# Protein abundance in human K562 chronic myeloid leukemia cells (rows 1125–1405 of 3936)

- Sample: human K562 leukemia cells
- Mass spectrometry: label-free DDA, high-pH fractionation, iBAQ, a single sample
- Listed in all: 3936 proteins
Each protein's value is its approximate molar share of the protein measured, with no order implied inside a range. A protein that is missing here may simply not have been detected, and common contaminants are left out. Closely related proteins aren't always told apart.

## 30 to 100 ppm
- ABHD14B
- ABRAXAS2
- ACACA
- ACSL3
- ADAR
- ADD1
- AGO2
- AHSA1
- AK3
- ALDH16A1
- ALDH18A1
- AP1B1
- AP2A1
- AP2S1
- ARFGAP2
- ARHGEF2
- ARPC2
- ASH2L
- ATAD3B
- ATP6V1D
- ATP6V1H
- ATXN10
- ATXN2L
- BAG6
- BANF1
- BCLAF1
- BRIX1
- BZW1
- CDCA8
- CDK2
- CDK5
- CDV3
- CEBPZ
- CHCHD3
- CHCHD4
- CHEK1
- CHMP4B
- CIAO1
- CKAP5
- CLINT1
- CLPX
- CLUH
- CMBL
- CMSS1
- CNOT7
- COPB2
- COPG2
- COPS7A
- CPPED1
- CSTF1
- CTSD
- CTU1
- DBI
- DCK
- DCTD
- DDX27
- DDX56
- DHRS11
- DNM1L
- DNMT1
- DNPEP
- DPM1
- DRAP1
- DRG1
- DUSP3
- EBNA1BP2
- ECPAS
- EHD4
- EIF2A
- EIF3H
- EIF4A2
- EIF4G2
- FBXO6
- FDFT1
- FKBP3
- FKBP5
- FLOT1
- FNTA
- FXN
- GALNT2
- GAPVD1
- GATAD2A
- GATD1
- GOLPH3
- GSK3A
- GUK1
- HCLS1
- HEXB
- HMG20A
- HPCAL1/HPCA
- HSPA14
- HSPA4L
- IARS2
- INO80E
- ITGB1
- KIAA1143
- KPNA6/KPNA5
- KYAT3
- LAMTOR2
- LIN7C/LIN7A
- LYN
- MAGOH/MAGOHB
- MANF
- MAPKAPK2
- MAPRE2
- MAT2B
- MFGE8
- MPHOSPH10
- MPZL1
- MRI1
- MRM3
- MRPL13
- MRPL15
- MRPL27
- MRPL32
- MRPL39
- MRPL58
- MRPS25
- MRPS7
- MRPS9
- NAA25
- NAT10
- NCSTN
- NDUFAF4
- NDUFS6
- NDUFV1
- NENF
- NOL7
- NOP53
- NOSIP
- NQO1
- NRBP1
- NSDHL
- NSF
- NSUN4
- NSUN5
- NUDCD1
- NUDT19
- NUDT21
- NUMA1
- NUP107
- NUP153
- NUP205
- OGFOD1
- ORC4
- OSBP
- OXSR1
- PACSIN2
- PARN
- PARVB
- PBDC1
- PBK
- PCID2
- PDLIM5
- PFDN6
- PFKL
- PGP
- PNN
- POLDIP2
- POLR1G
- POLR2B
- POLR2I
- POP4
- POR
- PPID
- PPIL2
- PPM1B
- PPM1F
- PPP1CB
- PPP1R14B
- PPP6C
- PREP
- PRKRA
- PRMT3
- PRPF4
- PSMB4
- PSMB7
- PSMD1
- PSMG1
- PSMG2
- PTPN1
- PWP1
- PYCR3
- QDPR
- QPRT
- RABGGTB
- RAD21
- RAE1
- RANBP9
- RBM17
- RELA
- RFC2
- RHOT2
- RLIG1
- RNF40
- RPAP3
- RPF2
- RPL36AL/RPL36A
- RPL7L1
- RPS15
- RRP1
- RRP12
- RRP1B
- RSRC1
- SAFB
- SAMM50
- SBDS
- SCCPDH
- SDCBP
- SEH1L
- SELENOH
- SENP3
- SEPTIN5
- SF3B1
- SMARCA4
- SMC2
- SNAPIN
- SNX1
- SNX2
- SNX5
- SNX9
- SOD2
- SON
- SORD
- SPOUT1
- SPR
- SQLE
- SREK1
- SRF
- SRM
- SRPRA
- SRRM1
- SRSF10/SRSF12
- SRSF9
- SSU72
- STAT1
- STAT3
- STT3A
- SUMF2
- SUN2
- TAB1
- TBCD
- TBCE
- TBRG4
- TCOF1
- TECR
- TES
- THOC1
- THOC3
- THOP1
- TLE3
- TOE1
- TOMM20
- TOP2A
- TOP2B
- TPP2
- TPX2
- TRMT10C
- TRMT2A
- TSNAX
- TSR1
- TTC4
- TUBB6
- TUBGCP3
- TXNRD1
- TXNRD2
- UBA3
- UBA5
- UCHL3
- UGP2
- USP5
- UTP18
- UTP6
- WDHD1
- WDR77
- WTAP
- YTHDF3
- YWHAH
- ZC3HAV1
- ZNF326
- ZNRD2